BHMT2 (Hcy-binding domain-containing protein), Gallus gallus

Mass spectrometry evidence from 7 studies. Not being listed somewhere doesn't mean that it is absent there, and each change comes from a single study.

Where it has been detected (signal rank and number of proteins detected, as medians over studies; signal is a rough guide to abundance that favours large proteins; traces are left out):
- liver  #46 of 5300 (1 study)
- breast muscle  #130 of 1300 (1 study)
- blood plasma  #330 of 660 (1 study)
- brain  #1200 of 6300 (1 study)
- chondrogenic micromass culture  #1200 of 5900 (1 study)

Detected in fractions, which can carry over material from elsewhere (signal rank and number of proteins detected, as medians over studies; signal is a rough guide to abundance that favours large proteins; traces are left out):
- pectoralis major muscle, sarcoplasmic reticulum  #460 of 1700 (1 study)

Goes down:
- chondrogenic micromass cultures from chicken embryonic limb bud chondroprogenitor cells; day 15 vs day 1 of chondrogenic culture: 13× (n=3)

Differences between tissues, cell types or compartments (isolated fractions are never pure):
- Gallus gallus embryo cells; migrasomes (collagen) vs cell body: 1.3× lower (n=3)
- Gallus gallus embryo cells; migrasomes (trypsin) vs cell body: 1.6× lower (n=2)